## Tropinone reductase homolog At2g29310 (At2g29310) in Arabidopsis thaliana

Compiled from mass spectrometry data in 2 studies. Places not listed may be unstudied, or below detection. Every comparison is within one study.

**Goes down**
- 150 mM NaCl for 2 days vs untreated, in Col-0 — seedlings of Arabidopsis thaliana Col-0 — quantified only in Col-0 control (n=3)
- nitrogen starvation vs control with nitrogen, in atg5 knockout — Arabidopsis thaliana plants — 1.9× (n=4)
- nitrogen starvation vs control with nitrogen, in atg7 knockout — Arabidopsis thaliana plants — 3× (n=4)
- nitrogen starvation vs control with nitrogen, in atg8 nine-gene mutant — Arabidopsis thaliana plants — 1.6× (n=4)